**PA1913 Uncharacterized protein, Pseudomonas aeruginosa**

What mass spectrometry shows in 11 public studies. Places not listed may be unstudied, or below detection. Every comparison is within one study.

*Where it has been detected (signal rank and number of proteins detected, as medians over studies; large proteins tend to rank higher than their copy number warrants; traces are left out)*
- cultured cells | no. 1400 of 2700 (8 studies, middle half 990 to 1500)
- cultured cells (Pseudomonas aeruginosa with Pseudomonas phage WCHPA-P1) | no. 2000 of 3400 (1 study)
- intracellular in epithelial cells (Pseudomonas aeruginosa with Homo sapiens) | no. 2900 of 4200 (1 study)

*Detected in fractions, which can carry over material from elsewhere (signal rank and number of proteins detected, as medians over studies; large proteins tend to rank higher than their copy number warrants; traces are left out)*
- cultured cells, extracellular vesicles | no. 500 of 1800 (1 study)

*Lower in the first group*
- Pseudomonas aeruginosa clinical isolate LESB58 grown in cation-adjusted Mueller-Hinton broth; carbenicillin (4 h) vs untreated 4 h control: 3.1x (n=4)

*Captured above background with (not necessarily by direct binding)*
- probe-labelled, biotin-enriched proteins from Pseudomonas aeruginosa PAO1 cells; heme probe IW39 vs DMSO, cells grown in minimal medium: 2.1x (n=4)